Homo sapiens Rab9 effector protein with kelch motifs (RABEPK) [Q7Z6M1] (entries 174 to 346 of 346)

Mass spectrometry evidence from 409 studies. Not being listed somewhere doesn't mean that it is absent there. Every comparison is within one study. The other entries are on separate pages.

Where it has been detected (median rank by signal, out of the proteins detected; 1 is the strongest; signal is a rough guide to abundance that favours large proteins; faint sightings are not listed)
cancer-associated fibroblasts | #3900 of 6700 (2 studies, 3900 to 4000)
colorectal cancer organoids | #3800 of 6200 (1 study)
kidney tubular epithelial cells | #4600 of 9200 (1 study)
TEX cells | #4000 of 6800 (1 study)
EGI-1 cells | #3700 of 5800 (1 study)
H441 cells | #4300 of 7700 (2 studies, 3700 to 4800)
UT-7 cells | #3700 of 5900 (1 study)
naive T cells | #3600 of 5400 (1 study)
A549 cells (Homo sapiens with Influenza B virus) | #3600 of 5300 (1 study)
cholangiocytes | #4200 of 7500 (1 study)
KG-1 cells | #3800 of 6000 (1 study)
aortic endothelial cells | #4500 of 8600 (1 study)
MEL202 R625G-DEG cells | #4400 of 7900 (1 study)
SK-N-BE(2) cells (Homo sapiens with Human alphaherpesvirus 3) | #3700 of 5600 (1 study)
neurons | #3700 of 5800 (1 study)
Huh7 cells (Homo sapiens with MERS coronavirus) | #4100 of 6900 (1 study)
T-REx-293 cells | #4600 of 8900 (1 study)
fibroblasts | #3800 of 6000 (2 studies, 2700 to 4900)
brain endothelial cells | #4600 of 8500 (1 study)
double-positive cells | #3800 of 5800 (1 study)
luminal progenitor cells | #3800 of 5800 (1 study)
HEK293T cells (Homo sapiens with Severe acute respiratory syndrome coronavirus 2) | #3600 of 5200 (1 study)
differentiated neural progenitor cells | #3800 of 5900 (1 study)
MCF-7 cells | #4400 of 7600 (12 studies, middle half 3600 to 4600)
THP-1 cells | #4100 of 6600 (2 studies, 3900 to 4200)
neural progenitor cells | #4000 of 6500 (2 studies, 3700 to 4400)
hTERT RPE-1 cells | #4200 of 7100 (3 studies, 2400 to 4700)
HEK293 Flp-In cells | #4600 of 8400 (1 study)
low-grade serous ovarian carcinoma cell lines | #3700 of 5500 (1 study)
22Rv1 cells | #4000 of 6300 (4 studies, 2600 to 4800)
RS4;11 cells | #3900 of 5800 (1 study)
SEM cells | #4600 of 8100 (1 study)
NALM-6 cells | #4600 of 8100 (1 study)
osteosarcoma cells | #4300 of 7100 (1 study)
skin organoid epidermis | #4300 of 7100 (1 study)
VCaP cells | #4300 of 7100 (1 study)
KM12L4a cells | #3900 of 5600 (1 study)
kidney endothelial cells | #4800 of 8500 (1 study)
iPSC-derived cardiomyocytes | #4800 of 8600 (2 studies, 2700 to 6900)
pluripotent stem cells | #3900 of 5600 (1 study)
HCCLM3 cells | #4000 of 5800 (1 study)
synovial fibroblasts | #4000 of 6000 (1 study)
liver endothelial cells | #4800 of 8400 (1 study)
BE(2)-C cells | #4500 of 7400 (1 study)
placenta barrier model | #4300 of 7000 (1 study)
leukemic stem/progenitor cells | #4600 of 7800 (1 study)
embryonic stem cells | #4900 of 9000 (3 studies, 4800 to 6500)
NCI-H929 cells | #4800 of 8500 (1 study)
synovial membrane | #4300 of 7000 (1 study)
SK-MEL-147 cells | #4700 of 8000 (1 study)
JHOC-5 cells | #4300 of 6900 (2 studies, 2800 to 5800)
LPS141 cells | #4700 of 8200 (1 study)
bone marrow mesenchymal stromal cells | #4000 of 5800 (1 study)
iPSC-derived astrocytes (Homo sapiens with JC polyomavirus) | #4600 of 7600 (1 study)
blood outgrowth endothelial cells | #4800 of 8300 (1 study)
fibroblasts (Homo sapiens with human cytomegalovirus) | #4300 of 6600 (1 study)
MV4-11 cells | #4500 of 7400 (3 studies, 4400 to 4500)
liver metastasis | #4400 of 7000 (1 study)
U2OS cells | #4600 of 7600 (5 studies, 4200 to 5200)
iPSC-derived midbrain dopaminergic neurons | #4300 of 6800 (2 studies, 4200 to 4400)
KM12SM cells | #4300 of 6700 (1 study)
HMC3 cells | #4800 of 8200 (1 study)
MDA-MB-468 cells | #5500 of 11000 (1 study)
HT-29 cells | #4800 of 8300 (4 studies, 3700 to 5000)
MM6 cells | #4100 of 5900 (1 study)
HUVEC | #5000 of 8900 (2 studies, 5000 to 5100)
SH-SY5Y cells | #5100 of 9000 (6 studies, 3700 to 6200)
SET-2 cells | #4100 of 5900 (1 study)
jejunal enteroids | #4500 of 6700 (1 study)
TIG-3 cells | #4500 of 6700 (1 study)
metastatic pancreatic ductal adenocarcinoma tumor | #4600 of 7000 (1 study)
cultured cancer cells | #5000 of 8300 (1 study)
giant cell tumor of bone cells | #4600 of 7000 (1 study)
prostate cancer organoids | #4700 of 7100 (1 study)
WM239A cells | #4700 of 7200 (1 study)
A431 cells | #5000 of 8000 (2 studies, 4500 to 5400)
MFM223 and MDA-MB-231 cells | #4700 of 6900 (1 study)
HT-1080 cells | #5300 of 8900 (1 study)
cardiac endothelial cells | #5200 of 8400 (1 study)
KM12C cells | #4600 of 6800 (1 study)
HFFF-TERT fibroblasts (Homo sapiens with human cytomegalovirus) | #4800 of 7300 (1 study)
293T cells (Homo sapiens with Severe acute respiratory syndrome coronavirus 2) | #5000 of 7600 (1 study)
293T cells | #5000 of 7600 (1 study)
CD34+ hematopoietic stem/progenitor cells | #4800 of 7000 (1 study)
neural stem cells | #5200 of 8400 (2 studies, 4600 to 5900)
fibroblasts (Homo sapiens with Murine respirovirus) | #4900 of 7300 (1 study)
white matter | #4800 of 6900 (1 study)
MCF10A cells | #5000 of 7400 (3 studies, 3100 to 5100)
LM2 cells | #4900 of 7100 (1 study)
endothelial colony forming cells | #5300 of 8300 (1 study)
iPSC-derived neuronal cells | #5100 of 7600 (1 study)
OV231 cells | #5000 of 7200 (1 study)
MD55A3 cells | #5200 of 7700 (1 study)
OCI-Ly1 cells | #5300 of 7900 (1 study)
iPSC-derived retinal pigment epithelium | #5200 of 7600 (1 study)
lung | #6000 of 9800 (2 studies, 5900 to 6100)
Huh7 cells (Homo sapiens with Severe acute respiratory syndrome coronavirus 2) | #5300 of 7600 (1 study)
BT-20 cells | #5500 of 8100 (1 study)
A549 cells (Homo sapiens with Influenza A virus) | #5600 of 8600 (1 study)
ARPE-19 cells | #5600 of 8300 (1 study)
ovarian tumor | #6000 of 8900 (1 study)

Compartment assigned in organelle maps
cytosol | U2OS cells, NCI-H2009 cells, Flp-In 293 cells, HEK293 cells, SGBS adipocytes, SGBS preadipocytes, iNeurons, A549 cells

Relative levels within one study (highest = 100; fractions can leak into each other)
haematopoietic and lymphoid cancer cell lines 100, thyroid cancer cells 63, large intestine cancer cell lines 61, soft tissue cancer cell lines 57, down to biliary tract cancer cell lines 29
HCC1419 cells 100, T47D cells 99, HCC38 cells 75, SUM149PT cells 74, down to HCC1143 cells 57
RKO cells 100, induced pluripotent stem cells 49, HT-29 cells 42
A375 cells 100, G-361 cells 75, RPMI-7951 cells 50, SH-4 cells 41, down to SK-MEL-1 cells 21
HepG2 cells 100, HuH-1 cells 71, HuH-6 cells 68, HLE cells 63, down to SNU-387 cells 27
K562 cells 100, NCI-H1975 cells 98, BLM cells 98, NCI-H2030 cells 80, down to SK-MEL-147 cells 45
HepG2 cells 100, HuH-1 cells 72, Huh-6 cells 68, HLE cells 63, down to SNU-387 cells 27

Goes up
human A549 cells | PR8 virus with NS1 F103/M106 infection vs mock | 1.7-fold (n=6)
human A673 Ewing sarcoma cells with doxycycline-inducible EWSR1-FLI1 shRNA | doxycycline-induced EWSR1-FLI1 knockdown vs untreated | 1.5-fold (n=3)
primary B cells isolated from human peripheral blood and cultured | EBV infection (2 days) vs uninfected | 1.9-fold (n=3)
primary B cells isolated from human peripheral blood and cultured | EBV infection (4 days) vs uninfected | 2.5-fold (n=3)
primary B cells isolated from human peripheral blood and cultured | EBV infection (7 days) vs uninfected | 2.5-fold (n=3)
primary B cells isolated from human peripheral blood and cultured | EBV infection (14 days) vs uninfected | 2.4-fold (n=3)
primary B cells isolated from human peripheral blood and cultured | EBV infection (28 days) vs uninfected | 2.1-fold (n=3)
adipocytes differentiated in culture from stromal vascular fraction cells of human subcutaneous adipose tissue | rosiglitazone vs solvent control | 1.6-fold (n=7)
human HEK293 wild-type cells | hypoxia (1% O2, 1 week) vs normoxia (21% O2) | 1.7-fold (n=3)
human K029A melanoma cells | chronic BRAF-inhibitor resistant vs parental, both DMSO-treated | 1.5-fold (n=3)
human LNCaP prostate cancer cells vs human RWPE-1 benign prostate epithelial cells | LNCaP prostate cancer cells vs benign RWPE-1 cells, both in MEM | 1.7-fold (n=3)
human MDA-MB-231 triple-negative breast cancer cells | cisplatin-resistant vs cisplatin-sensitive | 1.9-fold (n=3)
human MHH-ES-1 Ewing sarcoma cells with doxycycline-inducible EWSR1-FLI1 shRNA | doxycycline-induced EWSR1-FLI1 knockdown vs untreated | 1.6-fold (n=3)
human OMM2.5 uveal melanoma cells expressing Cas9 with a doxycycline-inducible CDS2 sgRNA | doxycycline-induced CDS2 knockout vs DMSO vehicle | 1.4-fold (n=3)

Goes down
human A375 melanoma cells | CR-1-31-B (10 nM, 36 h) vs DMSO | 1.8-fold (n=4)
human ASC/TERT1 adipose-derived mesenchymal stem cells carrying a control shRNA vector | osteogenic induction for 14 days vs growth medium (day 0), control shRNA cells | 1.6-fold (n=3)
CT5-3hTERT cancer-associated fibroblast spheroids | everolimus vs DMSO | 1.7-fold (n=3)
cultured human cells | covalent PIN1 inhibitor CL71 vs DMSO | 1.4-fold (n=2)
human HCT116 cells | indisulam (24 h) vs DMSO | 1.5-fold (n=6)
human HEK293T cells | chronic heat stress 39 °C for 1 day vs 37 °C, wild type | 1.5-fold (n=3)
human HEK293T cells | chronic heat stress 39 °C for 4 days vs 37 °C, wild type | 2.5-fold (n=3)
human HEK293T cells | chronic heat stress 39 °C for 4 days vs 37 °C, Hsp90α knockout | 2.7-fold (n=3)
human HEK293T cells | chronic heat stress 39 °C for 4 days vs 37 °C, Hsp90β knockout | 2-fold (n=3)
human HEK293T cells | cPDS vs untreated | 1.6-fold (n=5)
human HFF-1 foreskin fibroblasts | HCMV infection (72 h) vs mock, in wild-type cells | 1.6-fold (n=4)
proliferative early-passage human IMR90 lung fibroblasts | DMAG-17 (3 days) vs untreated | 1.6-fold (n=3)
human iPSC-derived cardiomyocytes | day 60 vs day 5 of maturation, wild type | 2.9-fold (n=3)
human KOLF2.1J iPSCs differentiated into neurons in culture | day 7 of neuronal differentiation vs undifferentiated iPSCs | 2.5-fold (n=5)
human KOLF2.1J iPSCs differentiated into neurons in culture | day 10 of neuronal differentiation vs undifferentiated iPSCs | 1.8-fold (n=5)
human Ff-I01 iPSCs differentiated into hepatocyte-like cells in 2D culture | day 4 of differentiation vs day 0 iPSCs | 1.6-fold (n=2)
human Ff-I01 iPSCs differentiated into hepatocyte-like cells in 2D culture | day 7 of differentiation vs day 0 iPSCs | 2.9-fold (n=3)
human Ff-I01 iPSCs differentiated into hepatocyte-like cells in 2D culture | day 9 of differentiation vs day 0 iPSCs | 2.9-fold (n=3)
human Ff-I01 iPSCs differentiated into hepatocyte-like cells in 2D culture | day 11 of differentiation vs day 0 iPSCs | 2.7-fold (n=3); this study has 2 more such comparisons
formalin-fixed paraffin-embedded liver tissue from patients with hepatocellular carcinoma | lymphocyte-rich hepatocellular carcinoma vs adjacent normal tissue | 2.1-fold (n=13)
human LNCaP cells grown in charcoal-stripped serum medium | 10 nM R1881 vs ethanol vehicle | 1.6-fold (n=3)
human LUHMES cells differentiated towards neurons in culture | day 15 of differentiation vs day 0, wild type | 2.3-fold (n=3)
human MCF7 breast cancer cells | long-term estrogen-deprived (LTED) cells in their own estrogen-free medium vs parental cells in normal medium | 1.6-fold (n=3)
human MCF7 breast cancer cells | long-term estrogen deprivation vs parental regular medium | 1.7-fold (n=3)
human high-grade serous ovarian cancer cells | MEK inhibitor (72 h) vs DMSO | 1.7-fold (n=3)
human ReNcell neural stem cells differentiated into neurons | day 8 vs day 0 of neuronal induction, 3D culture | 1.5-fold (n=2)
human ReNcell neural stem cells differentiated into neurons | day 18 vs day 0 of neuronal induction, 3D culture | 1.4-fold (n=2)
human SEM B-cell acute lymphoblastic leukemia cells carrying an auxin-inducible degron on CTCF | CTCF degradation by IAA (48 h) vs untreated | 1.6-fold (n=3)
human U1 promonocytic cells latently infected with HIV-1 | prostratin vs untreated | 1.4-fold (n=3)
human VCaP prostate cancer cells after 2 days in hormone-deprived medium | 1 nM R1881 for 28 h vs DMSO | 1.6-fold (n=3)

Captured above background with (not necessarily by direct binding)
APEX2 proximity-labelling streptavidin pull-downs from human HEK293 Flp-In T-REx cells | APEX2-ULK1 vs APEX2 alone, both with non-targeting siRNA | 3.7-fold (n=3)
streptavidin pull-downs of biotinylated proteins from human RKO cells expressing TurboID-TRIM52 vs streptavidin pull-downs of biotinylated proteins from human RKO cells expressing TurboID-EGFP | TurboID-TRIM52 pull-down vs TurboID-EGFP pull-down, both with epoxomicin | quantified only in TRIM52 epoxomicin (n=3)

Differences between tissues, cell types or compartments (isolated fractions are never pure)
Homo sapiens A549 cells | late vs early endosomes, infected without amphotericin B | 2.4-fold higher (n=3)
Homo sapiens CD4+ T cells | nucleus vs cytosol, resting cells | 3.6-fold lower (n=3)
Homo sapiens CD4+ T cells | membrane/organelle fraction vs cytosol, resting cells | 3.5-fold lower (n=3)
Homo sapiens | foreskin fibroblasts vs H9 embryonic stem cells | 1.4-fold higher (n=3)
Homo sapiens | HCT116 vs HCT15 cells, both with BSA vehicle | 1.7-fold higher (n=6)
Homo sapiens | HepG2 cells vs PH5CH hepatocytes | 2-fold higher (n=3)
Homo sapiens | hiPS cells vs HEK293 cells, both carrying inducible KRAB-dCas9 | 2.5-fold lower (n=3)
Homo sapiens | KURAMOCHI vs CAOV3 cells | 3.7-fold higher (n=6)
Homo sapiens | RKO cells vs iPSCs | 2-fold higher (n=3)

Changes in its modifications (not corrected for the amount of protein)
S133 phosphorylation (Q7Z6M1): human DLD-1 cells | 10% serum (10 min) vs untreated | 49-fold lower (n=4)
S133 phosphorylation (Q7Z6M1): human MIA PaCa-2 cells | 10% serum (10 min) vs untreated | 29-fold lower (n=4)
S133 phosphorylation (Q7Z6M1): human retinal pigment epithelial cells | USP7 inhibitor (2 h) vs untreated | 2-fold higher (n=3)
S133 phosphorylation (Q7Z6M1): human retinal pigment epithelial cells | USP7 inhibitor (4 h) vs untreated | 2.4-fold higher (n=2)
S137 phosphorylation (Q7Z6M1): human retinal pigment epithelial cells | USP7 inhibitor (2 h) vs untreated | 1.6-fold higher (n=3)
S137 phosphorylation (Q7Z6M1): human retinal pigment epithelial cells | USP7 inhibitor (4 h) vs untreated | 2-fold higher (n=2)
T132 phosphorylation (Q7Z6M1): human ML-1 cells | 10% serum (10 min) vs untreated | 35-fold lower (n=4)
T132 phosphorylation (Q7Z6M1): human retinal pigment epithelial cells | USP7 inhibitor (2 h) vs untreated | 2.6-fold higher (n=3)
T132 phosphorylation (Q7Z6M1): human retinal pigment epithelial cells | USP7 inhibitor (4 h) vs untreated | 3.2-fold higher (n=2)